**Pseudomonas aeruginosa PA14_22960 – Histidine kinase**

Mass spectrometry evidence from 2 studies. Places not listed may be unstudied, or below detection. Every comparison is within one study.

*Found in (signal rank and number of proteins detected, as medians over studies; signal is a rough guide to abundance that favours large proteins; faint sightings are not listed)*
* cultured cells: rank 2600 of 4400 (1 study)

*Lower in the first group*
* Pseudomonas aeruginosa PA14 cells grown in metal-replete chemically defined medium; 10 µM calprotectin vs untreated: 1.7× (n=5)
* Pseudomonas aeruginosa UCBPP-PA14 cells in MOPS minimal medium; nutrient-replete growth vs 48 h nitrogen starvation: 2× (n=4)